Title: Complement component C6 (C6), Felis catus

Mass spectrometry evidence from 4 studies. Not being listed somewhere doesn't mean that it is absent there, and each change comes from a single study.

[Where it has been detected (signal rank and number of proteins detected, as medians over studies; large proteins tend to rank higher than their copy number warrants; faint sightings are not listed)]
• blood serum — rank 64 of 860 (2 studies, 52 to 76)
• connective tissue — rank 540 of 1800 (1 study)
• skeletal muscle — rank 750 of 2100 (1 study)
• renal medulla — rank 840 of 2400 (1 study)
• renal cortex — rank 1500 of 2600 (1 study)